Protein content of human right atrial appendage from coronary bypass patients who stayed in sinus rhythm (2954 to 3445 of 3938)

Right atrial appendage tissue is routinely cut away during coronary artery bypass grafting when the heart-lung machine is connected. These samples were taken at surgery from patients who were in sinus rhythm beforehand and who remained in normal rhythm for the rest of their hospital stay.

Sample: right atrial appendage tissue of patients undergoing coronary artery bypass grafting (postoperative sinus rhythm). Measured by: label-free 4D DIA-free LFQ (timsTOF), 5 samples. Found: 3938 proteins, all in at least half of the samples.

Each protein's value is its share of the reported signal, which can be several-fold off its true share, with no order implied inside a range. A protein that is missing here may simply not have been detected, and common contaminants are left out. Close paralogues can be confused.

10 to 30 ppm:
  AARSD1, Alanyl-tRNA editing protein Aarsd1
  ABCB10, ATP-binding cassette sub-family B member 10, mitochondrial
  ABCC1, Multidrug resistance-associated protein 1
  ABHD12, Lysophosphatidylserine lipase ABHD12
  ACACB, Acetyl-CoA carboxylase 2
  ACAT2, Acetyl-CoA acetyltransferase, cytosolic
  ACIN1, Apoptotic chromatin condensation inducer in the nucleus
  ACOX1, Peroxisomal acyl-coenzyme A oxidase 1
  ACP6, Lysophosphatidic acid phosphatase type 6
  ACTL6A, Actin-like protein 6A
  ADA, Adenosine deaminase
  ADAMTSL3, ADAMTS-like protein 3
  ADAR, Double-stranded RNA-specific adenosine deaminase
  ADI1, Acireductone dioxygenase
  ADO, 2-aminoethanethiol dioxygenase
  ADPGK, ADP-dependent glucokinase
  ADPRS, ADP-ribosylhydrolase ARH3
  AFG1L, AFG1-like ATPase
  AGO3, Protein argonaute-3
  AGPAT2, 1-acyl-sn-glycerol-3-phosphate acyltransferase beta
  AGPS, Alkyldihydroxyacetonephosphate synthase, peroxisomal
  AIDA, Axin interactor, dorsalization-associated protein
  AKR1C2, Aldo-keto reductase family 1 member C2
  ALG11, GDP-Man:Man(3)GlcNAc(2)-PP-Dol alpha-1,2-mannosyltransferase
  ALG9, Alpha-1,2-mannosyltransferase ALG9
  ANK1, Ankyrin-1
  ANKS1A, Ankyrin repeat and SAM domain-containing protein 1A
  ANO10, Anoctamin-10
  ANPEP, Aminopeptidase N
  AP1S2, AP-1 complex subunit sigma-2
  APOL1, Apolipoprotein L1
  ARB2A, Cotranscriptional regulator ARB2A
  ARFGEF2, Brefeldin A-inhibited guanine nucleotide-exchange protein 2
  ARHGEF1, Rho guanine nucleotide exchange factor 1
  ARHGEF12, Rho guanine nucleotide exchange factor 12
  ARHGEF6, Rho guanine nucleotide exchange factor 6
  ARHGEF7, Rho guanine nucleotide exchange factor 7
  ARIH2, E3 ubiquitin-protein ligase ARIH2
  ARL2, ADP-ribosylation factor-like protein 2
  ARRB1, Beta-arrestin-1
  ARVCF, Splicing regulator ARVCF
  ATP13A1, Endoplasmic reticulum transmembrane helix translocase
  ATP2B1, Plasma membrane calcium-transporting ATPase 1
  ATP6V1H, V-type proton ATPase subunit H
  ATP8A1, Phospholipid-transporting ATPase IA
  ATRN, Attractin
  BABAM1, BRISC and BRCA1-A complex member 1
  BAG5, BAG family molecular chaperone regulator 5
  BAK1, Bcl-2 homologous antagonist/killer
  BAX, Apoptosis regulator BAX
  BCAS2, Pre-mRNA-splicing factor SPF27
  BCHE, Cholinesterase
  BRCC3, Lys-63-specific deubiquitinase BRCC36
  BTN3A3/BTN3A1, Butyrophilin subfamily 3 member A3
  C4BPB, C4b-binding protein beta chain
  CAD, Multifunctional protein CAD
  CALCOCO1, Calcium-binding and coiled-coil domain-containing protein 1
  CALHM5, Calcium homeostasis modulator protein 5
  CARD19, Caspase recruitment domain-containing protein 19
  CARM1, Histone-arginine methyltransferase CARM1
  CAV3, Caveolin-3
  CBX5, Chromobox protein homolog 5
  CCDC50, Coiled-coil domain-containing protein 50
  CCDC51, Mitochondrial potassium channel
  CCDC6, Coiled-coil domain-containing protein 6
  CCDC93, Coiled-coil domain-containing protein 93
  CD63, CD63 antigen
  CDH11, Cadherin-11
  CDK4, Cyclin-dependent kinase 4
  CENPV, Centromere protein V
  CES2, Cocaine esterase
  CHCHD4, Mitochondrial intermembrane space import and assembly protein 40
  CHD4, Chromodomain-helicase-DNA-binding protein 4
  CHORDC1, Cysteine and histidine-rich domain-containing protein 1
  CHPT1, Cholinephosphotransferase 1
  CHST14, Carbohydrate sulfotransferase 14
  CIAO3, Cytosolic iron-sulfur assembly component 3
  CIAPIN1, Anamorsin
  CISD3, CDGSH iron-sulfur domain-containing protein 3, mitochondrial
  CLEC14A, C-type lectin domain family 14 member A
  CLPTM1, Putative lipid scramblase CLPTM1
  CLPTM1L, Lipid scramblase CLPTM1L
  CLTA, Clathrin light chain A
  CLUH, Clustered mitochondria protein homolog
  CMPK2, UMP-CMP kinase 2, mitochondrial
  CNPY4, Protein canopy homolog 4
  COA1, Cytochrome c oxidase assembly factor 1 homolog
  COL4A3, Collagen alpha-3(IV) chain
  COMMD3, COMM domain-containing protein 3
  COMMD4, COMM domain-containing protein 4
  COMMD8, COMM domain-containing protein 8
  CPE, Carboxypeptidase E
  CPSF7, Cleavage and polyadenylation specificity factor subunit 7
  CRBN, Protein cereblon
  CTPS1, CTP synthase 1
  CTSF, Cathepsin F
  CUL7, Cullin-7
  CXADR, Coxsackievirus and adenovirus receptor
  CYBB, NADPH oxidase 2
  CYRIB, CYFIP-related Rac1 interactor B
  D2HGDH, D-2-hydroxyglutarate dehydrogenase, mitochondrial
  DAAM1, Disheveled-associated activator of morphogenesis 1
  DAND5, DAN domain family member 5
  DCAF8, DDB1- and CUL4-associated factor 8
  DCLK1, Serine/threonine-protein kinase DCLK1
  DCTPP1, dCTP pyrophosphatase 1
  DCUN1D2, DCN1-like protein 2
  DDRGK1, DDRGK domain-containing protein 1
  DDX42, ATP-dependent RNA helicase DDX42
  DDX46, Probable ATP-dependent RNA helicase DDX46
  DERA, Deoxyribose-phosphate aldolase
  DERL2, Derlin-2
  DFFA, DNA fragmentation factor subunit alpha
  DGKZ, Diacylglycerol kinase zeta
  DHX36, ATP-dependent DNA/RNA helicase DHX36
  DIP2C, Disco-interacting protein 2 homolog C
  DMPK, Myotonin-protein kinase
  DNAJB5, DnaJ homolog subfamily B member 5
  DNAJC8, DnaJ homolog subfamily C member 8
  DPM3, Dolichol-phosphate mannosyltransferase subunit 3
  DPP9, Dipeptidyl peptidase 9
  DPYD, Dihydropyrimidine dehydrogenase [NADP(+)]
  DTD1, D-aminoacyl-tRNA deacylase 1
  DTNB, Dystrobrevin beta
  DTYMK, Thymidylate kinase
  EEF1E1, Eukaryotic translation elongation factor 1 epsilon-1
  EEFSEC, Selenocysteine-specific elongation factor
  EFHD2, EF-hand domain-containing protein D2
  EFNB1, Ephrin-B1
  EIF2B4, Translation initiation factor eIF2B subunit delta
  EIPR1, EARP and GARP complex-interacting protein 1
  ELANE, Neutrophil elastase
  ELMO2, Engulfment and cell motility protein 2
  ELP1, Elongator complex protein 1
  ELP2, Elongator complex protein 2
  ELP3, Elongator complex protein 3
  EML4, Echinoderm microtubule-associated protein-like 4
  ERC1, ELKS/Rab6-interacting/CAST family member 1
  ERGIC2, Endoplasmic reticulum-Golgi intermediate compartment protein 2
  EXOC1, Exocyst complex component 1
  EXOC8, Exocyst complex component 8
  F10, Coagulation factor X
  F11, Coagulation factor XI
  FAF1, FAS-associated factor 1
  FAM234A, Protein FAM234A
  FAM98C, Protein FAM98C
  FARS2, Phenylalanine--tRNA ligase, mitochondrial
  FBXO22, F-box only protein 22
  FBXO7, F-box only protein 7
  FERMT3, Fermitin family homolog 3
  FHL3, Four and a half LIM domains protein 3
  FHOD3, FH1/FH2 domain-containing protein 3
  FKBP15, FK506-binding protein 15
  FKBP7, Peptidyl-prolyl cis-trans isomerase FKBP7
  FNTA, Protein farnesyltransferase/geranylgeranyltransferase type-1 subunit alpha
  FUCA1, Tissue alpha-L-fucosidase
  GALNS, N-acetylgalactosamine-6-sulfatase
  GALNT16, Polypeptide N-acetylgalactosaminyltransferase 16
  GALNT2, Polypeptide N-acetylgalactosaminyltransferase 2
  GBA1, Lysosomal acid glucosylceramidase
  GCA, Grancalcin
  GEMIN5, Gem-associated protein 5
  GET4, Golgi to ER traffic protein 4 homolog
  GFM2, Ribosome-releasing factor 2, mitochondrial
  GGH, Gamma-glutamyl hydrolase
  GGT1/GGT3P/GGT2P, Glutathione hydrolase 1 proenzyme
  GHDC, GH3 domain-containing protein
  GID8, Glucose-induced degradation protein 8 homolog
  GIMAP1, GTPase IMAP family member 1
  GIMAP4, GTPase IMAP family member 4
  GIT2, ARF GTPase-activating protein GIT2
  GLTP, Glycolipid transfer protein
  GLUL, Glutamine synthetase
  GM2A, Ganglioside GM2 activator
  GMDS, GDP-mannose 4,6 dehydratase
  GMFG, Glia maturation factor gamma
  GMPR2, GMP reductase 2
  GMPS, GMP synthase [glutamine-hydrolyzing]
  GNAQ, Guanine nucleotide-binding protein G(q) subunit alpha
  GNB5, Guanine nucleotide-binding protein subunit beta-5
  GNG11, Guanine nucleotide-binding protein G(I)/G(S)/G(O) subunit gamma-11
  GOLIM4, Golgi integral membrane protein 4
  GOLT1B, Vesicle transport protein GOT1B
  GOPC, Golgi-associated PDZ and coiled-coil motif-containing protein
  GPX8, Probable glutathione peroxidase 8
  GRIPAP1, GRIP1-associated protein 1
  GSDME, Gasdermin-E
  GSTZ1, Maleylacetoacetate isomerase
  GUF1, Translation factor GUF1, mitochondrial
  GUSB, Beta-glucuronidase
  HBS1L, HBS1-like protein
  HDAC1, Histone deacetylase 1
  HDAC2, Histone deacetylase 2
  HDDC2, 5'-deoxynucleotidase HDDC2
  HDDC3, Guanosine-3',5'-bis(diphosphate) 3'-pyrophosphohydrolase MESH1
  HIP1, Huntingtin-interacting protein 1
  HLA-DQB1, HLA class II histocompatibility antigen, DQ beta 1 chain
  HOOK3, Protein Hook homolog 3
  HPR, Haptoglobin-related protein
  HS1BP3, HCLS1-binding protein 3
  HSCB, Iron-sulfur cluster co-chaperone protein HscB
  HTATSF1, 17S U2 SnRNP complex component HTATSF1
  HVCN1, Voltage-gated hydrogen channel 1
  HYCC1, Hyccin
  ICA1, Islet cell autoantigen 1
  IFIT1, Antiviral innate immune response effector IFIT1
  IFIT2, Interferon-induced protein with tetratricopeptide repeats 2
  IFIT5, Interferon-induced protein with tetratricopeptide repeats 5
  IGBP1, Immunoglobulin-binding protein 1
  IGFBP5, Insulin-like growth factor-binding protein 5
  IKBIP, Inhibitor of nuclear factor kappa-B kinase-interacting protein
  INHBC, Inhibin beta C chain
  INPP4B, Inositol polyphosphate 4-phosphatase type II
  INPPL1, Phosphatidylinositol 3,4,5-trisphosphate 5-phosphatase 2
  IPO9, Importin-9
  IRF2BP2, Interferon regulatory factor 2-binding protein 2
  IRF6, Interferon regulatory factor 6
  IRGQ, Immunity-related GTPase family Q protein
  ISLR, Immunoglobulin superfamily containing leucine-rich repeat protein
  ITGAM, Integrin alpha-M
  ITGB2, Integrin beta-2
  ITPR1, Inositol 1,4,5-trisphosphate-gated calcium channel ITPR1
  JAM2, Junctional adhesion molecule B
  JMJD7, Bifunctional peptidase and (3S)-lysyl hydroxylase JMJD7
  KANK1, KN motif and ankyrin repeat domain-containing protein 1
  KIF13A, Kinesin-like protein KIF13A
  KLC4, Kinesin light chain 4
  KLHL22, Kelch-like protein 22
  KLHL31, Kelch-like protein 31
  KRAS, GTPase KRas
  KYAT1, Kynurenine--oxoglutarate transaminase 1
  L1CAM, Neural cell adhesion molecule L1
  L3HYPDH, Trans-3-hydroxy-L-proline dehydratase
  LCMT1, Leucine carboxyl methyltransferase 1
  LGALS9, Galectin-9
  LIMA1, LIM domain and actin-binding protein 1
  LIN7C, Protein lin-7 homolog C
  LMF2, Lipase maturation factor 2
  LRRC17, Leucine-rich repeat-containing protein 17
  LRRC40, Leucine-rich repeat-containing protein 40
  LRRFIP1, Leucine-rich repeat flightless-interacting protein 1
  LUC7L3, Luc7-like protein 3
  LYN, Tyrosine-protein kinase Lyn
  LZIC, Protein LZIC
  MAP2K4, Dual specificity mitogen-activated protein kinase kinase 4
  MAPK8IP3, C-Jun-amino-terminal kinase-interacting protein 3
  MAPKAPK3, MAP kinase-activated protein kinase 3
  MARCO, Macrophage receptor MARCO
  MARK2, Serine/threonine-protein kinase MARK2
  MBNL1/MBNL2, Muscleblind-like protein 1
  MEF2C/MEF2A/MEF2D, Myocyte-specific enhancer factor 2C
  MEMO1, Protein MEMO1
  MGMT, Methylated-DNA--protein-cysteine methyltransferase
  MICAL3, [F-actin]-monooxygenase MICAL3
  MID1, E3 ubiquitin-protein ligase Midline-1
  MMAA, Methylmalonic aciduria type A protein, mitochondrial
  MMGT1, ER membrane protein complex subunit 5
  MNDA, Myeloid cell nuclear differentiation antigen
  MPC1, Mitochondrial pyruvate carrier 1
  MPP1, 55 kDa erythrocyte membrane protein
  MPZL1, Myelin protein zero-like protein 1
  MRPL13, Large ribosomal subunit protein uL13m
  MRPL15, Large ribosomal subunit protein uL15m
  MRPL27, Large ribosomal subunit protein bL27m
  MRPL28, Large ribosomal subunit protein bL28m
  MRPL42, Large ribosomal subunit protein mL42
  MRPL48, Large ribosomal subunit protein mL48
  MRPL9, Large ribosomal subunit protein bL9m
  MRPS30, Large ribosomal subunit protein mL65
  MRPS33, Small ribosomal subunit protein mS33
  MTMR6, Phosphatidylinositol-3,5-bisphosphate 3-phosphatase MTMR6
  MTMR9, Myotubularin-related protein 9
  MTPAP, Poly(A) RNA polymerase, mitochondrial
  MX1, Interferon-induced GTP-binding protein Mx1
  MX2, Interferon-induced GTP-binding protein Mx2
  MYG1, MYG1 exonuclease
  MYO1B, Unconventional myosin-Ib
  MYO1D, Unconventional myosin-Id
  MYO1E, Unconventional myosin-Ie
  MYO6, Unconventional myosin-VI
  NAA10, N-alpha-acetyltransferase 10
  NAA15, N-alpha-acetyltransferase 15, NatA auxiliary subunit
  NBEA, Neurobeachin
  NCBP1, Nuclear cap-binding protein subunit 1
  NCDN, Neurochondrin
  NCSTN, Nicastrin
  NDC1, Nucleoporin NDC1
  NECAP2, Adaptin ear-binding coat-associated protein 2
  NECTIN2, Nectin-2
  NF1, Neurofibromin
  NHERF2, Na(+)/H(+) exchange regulatory cofactor NHE-RF2
  NMNAT1, Nicotinamide/nicotinic acid mononucleotide adenylyltransferase 1
  NMT1, Glycylpeptide N-tetradecanoyltransferase 1
  NPR3, Atrial natriuretic peptide receptor 3
  NSUN2, RNA cytosine C(5)-methyltransferase NSUN2
  NT5C2, Cytosolic purine 5'-nucleotidase
  NT5DC2, 5'-nucleotidase domain-containing protein 2
  NTMT1, N-terminal Xaa-Pro-Lys N-methyltransferase 1
  NUDT16, U8 snoRNA-decapping enzyme
  NUDT16L1, Tudor-interacting repair regulator protein
  NUDT3, Diphosphoinositol polyphosphate phosphohydrolase 1
  NUDT5, ADP-sugar pyrophosphatase
  NUP155, Nuclear pore complex protein Nup155
  NUP214, Nuclear pore complex protein Nup214
  NUP54, Nucleoporin p54
  NUP98, Nuclear pore complex protein Nup98-Nup96
  OAS2, 2'-5'-oligoadenylate synthase 2
  OAS3, 2'-5'-oligoadenylate synthase 3
  OVCA2, Esterase OVCA2
  OXR1, Oxidation resistance protein 1
  PAPLN, Papilin
  PCYOX1L, Prenylcysteine oxidase 1-like
  PDCD4, Programmed cell death protein 4
  PDPK1/PDPK2P, 3-phosphoinositide-dependent protein kinase 1
  PDZD11, PDZ domain-containing protein 11
  PEX11B, Peroxisomal membrane protein 11B
  PEX14, Peroxisomal membrane protein PEX14
  PEX19, Peroxisomal biogenesis factor 19
  PGM3, Phosphoacetylglucosamine mutase
  PHYKPL, 5-phosphohydroxy-L-lysine phospho-lyase
  PI4KA, Phosphatidylinositol 4-kinase alpha
  PICK1, PRKCA-binding protein
  PIGS, GPI-anchor transamidase component PIGS
  PIK3C3, Phosphatidylinositol 3-kinase catalytic subunit type 3
  PIP5K1C, Phosphatidylinositol 4-phosphate 5-kinase type-1 gamma
  PLAT, Tissue-type plasminogen activator
  PLBD2, Putative phospholipase B-like 2
  PLCD3, 1-phosphatidylinositol 4,5-bisphosphate phosphodiesterase delta-3
  PLD1, Phospholipase D1
  PLEKHA6, Pleckstrin homology domain-containing family A member 6
  PLOD1, Procollagen-lysine,2-oxoglutarate 5-dioxygenase 1
  PLOD3, Multifunctional procollagen lysine hydroxylase and glycosyltransferase LH3
  PLPP7, Inactive phospholipid phosphatase 7
  PNPLA6, Patatin-like phospholipase domain-containing protein 6
  POFUT2, GDP-fucose protein O-fucosyltransferase 2
  POLR2B, DNA-directed RNA polymerase II subunit RPB2
  PPOX, Protoporphyrinogen oxidase
  PPP1CA, Serine/threonine-protein phosphatase PP1-alpha catalytic subunit
  PPP1CC, Serine/threonine-protein phosphatase PP1-gamma catalytic subunit
  PPP1R2/PPP1R2B, Protein phosphatase inhibitor 2
  PPP6R2, Serine/threonine-protein phosphatase 6 regulatory subunit 2
  PPTC7, Protein phosphatase PTC7 homolog
  PRG2, Bone marrow proteoglycan
  PRKAG1, 5'-AMP-activated protein kinase subunit gamma-1
  PRKCD, Protein kinase C delta type
  PROCR, Endothelial protein C receptor
  PRPF4, U4/U6 small nuclear ribonucleoprotein Prp4
  PRPF40A, Pre-mRNA-processing factor 40 homolog A
  PRPSAP1, Phosphoribosyl pyrophosphate synthase-associated protein 1
  PRRC1, Protein PRRC1
  PSME3, Proteasome activator complex subunit 3
  PTBP3, Polypyrimidine tract-binding protein 3
  PTDSS2, Phosphatidylserine synthase 2
  PTPRC, Receptor-type tyrosine-protein phosphatase C
  PUDP, Pseudouridine-5'-phosphatase
  PXDN, Peroxidasin homolog
  PXN, Paxillin
  PYCARD, Apoptosis-associated speck-like protein containing a CARD
  PYCR2, Pyrroline-5-carboxylate reductase 2
  Q6ZSR9, Uncharacterized protein FLJ45252
  QNG1, Queuosine 5'-phosphate N-glycosylase/hydrolase
  QRSL1, Glutamyl-tRNA(Gln) amidotransferase subunit A, mitochondrial
  RAB11FIP5, Rab11 family-interacting protein 5
  RAB2B, Ras-related protein Rab-2B
  RAC2, Ras-related C3 botulinum toxin substrate 2
  RALGAPB, Ral GTPase-activating protein subunit beta
  RANBP3, Ran-binding protein 3
  RAP2C, Ras-related protein Rap-2c
  RBM20, RNA-binding protein 20
  RBM25, RNA-binding protein 25
  RCC2, Protein RCC2
  RCN2, Reticulocalbin-2
  RCN3, Reticulocalbin-3
  RELA, Transcription factor p65
  RGN, Regucalcin
  RIC8A, Chaperone Ric-8A
  RMDN2, Regulator of microtubule dynamics protein 2
  RNASE4, Ribonuclease 4
  RNF114, E3 ubiquitin-protein ligase RNF114
  RPIA, Ribose-5-phosphate isomerase
  RPL3L, Ribosomal protein uL3-like
  RPS28, Small ribosomal subunit protein eS28
  RPTOR, Regulatory-associated protein of mTOR
  RUFY1, RUN and FYVE domain-containing protein 1
  RUSF1, RUS family member 1
  S1PR1, Sphingosine 1-phosphate receptor 1
  SBF1, Myotubularin-related protein 5
  SBK3, Uncharacterized serine/threonine-protein kinase SBK3
  SCFD2, Sec1 family domain-containing protein 2
  SCGN, Secretagogin
  SCPEP1, Retinoid-inducible serine carboxypeptidase
  SEC24D, Protein transport protein Sec24D
  SEC63, Translocation protein SEC63 homolog
  SELENOM, Selenoprotein M
  SERBP1, SERPINE1 mRNA-binding protein 1
  SERPINE2, Glia-derived nexin
  SETD3, Actin-histidine N-methyltransferase
  SFRP5, Secreted frizzled-related protein 5
  SH3BGRL2, SH3 domain-binding glutamic acid-rich-like protein 2
  SH3KBP1, SH3 domain-containing kinase-binding protein 1
  SIGLEC1, Sialoadhesin
  SIL1, Nucleotide exchange factor SIL1
  SIRPA/SIRPB1, Tyrosine-protein phosphatase non-receptor type substrate 1
  SLC25A40, Mitochondrial glutathione transporter SLC25A40
  SLC25A42, Mitochondrial coenzyme A transporter SLC25A42
  SLC27A3, Long-chain fatty acid transport protein 3
  SLC27A4, Long-chain fatty acid transport protein 4
  SLC41A3, Solute carrier family 41 member 3
  SLFN5, Schlafen family member 5
  SLTM, SAFB-like transcription modulator
  SMIM12, Small integral membrane protein 12
  SMPD4, Sphingomyelin phosphodiesterase 4
  SNAPIN, SNARE-associated protein Snapin
  SNRNP40, U5 small nuclear ribonucleoprotein 40 kDa protein
  SNRPA1, U2 small nuclear ribonucleoprotein A'
  SNTB1, Beta-1-syntrophin
  SNX27, Sorting nexin-27
  SNX8, Sorting nexin-8
  SPAG9, C-Jun-amino-terminal kinase-interacting protein 4
  SPNS1, Protein spinster homolog 1
  SPTLC1, Serine palmitoyltransferase 1
  SRM, Spermidine synthase
  SRP54, Signal recognition particle subunit SRP54
  STAMBP, STAM-binding protein
  STARD10, START domain-containing protein 10
  STAT5A, Signal transducer and activator of transcription 5A
  STAU1, Double-stranded RNA-binding protein Staufen homolog 1
  STIM1, Stromal interaction molecule 1
  STRIP2, Striatin-interacting protein 2
  STX18, Syntaxin-18
  STX8, Syntaxin-8
  SUGP2, SURP and G-patch domain-containing protein 2
  SUMF2, Inactive C-alpha-formylglycine-generating enzyme 2
  SUMO1/SUMO1P1, Small ubiquitin-related modifier 1
  SUPT16H, FACT complex subunit SPT16
  SUPT5H, Transcription elongation factor SPT5
  SYAP1, Synapse-associated protein 1
  SYNE3, Nesprin-3
  TANC1, Protein TANC1
  TAPT1, Transmembrane anterior posterior transformation protein 1 homolog
  TARS2, Threonine--tRNA ligase, mitochondrial
  TARS3, Threonine--tRNA ligase 2, cytoplasmic
  TBC1D1, TBC1 domain family member 1
  TBC1D17, TBC1 domain family member 17
  TBCD, Tubulin-specific chaperone D
  TBCE, Tubulin-specific chaperone E
  TBXAS1, Thromboxane-A synthase
  TES, Testin
  TESC, Calcineurin B homologous protein 3
  THBS3, Thrombospondin-3
  THUMPD1, THUMP domain-containing protein 1
  TIMM17B, Mitochondrial import inner membrane translocase subunit Tim17-B
  TJP2, Tight junction protein 2
  TMED5, Transmembrane emp24 domain-containing protein 5
  TMEM167A, Protein kish-A
  TMEM186, Transmembrane protein 186
  TMEM223, Transmembrane protein 223
  TMEM41B, Transmembrane protein 41B
  TMOD3, Tropomodulin-3
  TNKS1BP1, 182 kDa tankyrase-1-binding protein
  TOR1AIP2, Torsin-1A-interacting protein 2
  TPCN1, Two pore channel protein 1
  TPRG1L, Tumor protein p63-regulated gene 1-like protein
  TRAK1, Trafficking kinesin-binding protein 1
  TRAPPC1, Trafficking protein particle complex subunit 1
  TRDN, Triadin
  TREX1, Three-prime repair exonuclease 1
  TRIP10, Cdc42-interacting protein 4
  TTC38, Tetratricopeptide repeat protein 38
  TUBGCP3, Gamma-tubulin complex component 3
  TWF1, Twinfilin-1
  U2AF1/U2AF1L4, Splicing factor U2AF 35 kDa subunit
  UBA6, Ubiquitin-like modifier-activating enzyme 6
  UBA7, Ubiquitin-like modifier-activating enzyme 7
  UBE3C, Ubiquitin-protein ligase E3C
  UBFD1, Ubiquitin domain-containing protein UBFD1
  UBL5, Ubiquitin-like protein 5
  UBL7, Ubiquitin-like protein 7
  UBR1, E3 ubiquitin-protein ligase UBR1
  UBR3, E3 ubiquitin-protein ligase UBR3
  USP28, Ubiquitin carboxyl-terminal hydrolase 28
  VPS33A, Vacuolar protein sorting-associated protein 33A
  WARS2, Tryptophan--tRNA ligase, mitochondrial
  WASH3P/WASH2P/WASH6P/…, Putative WAS protein family homolog 3
  WASHC2A, WASH complex subunit 2A
  WASHC4, WASH complex subunit 4
  XPOT, Exportin-T
  YARS2, Tyrosine--tRNA ligase, mitochondrial
  YIF1A, Protein YIF1A
  YME1L1, ATP-dependent zinc metalloprotease YME1L1
  ZBTB20, Zinc finger and BTB domain-containing protein 20
  ZZEF1, Zinc finger ZZ-type and EF-hand domain-containing protein 1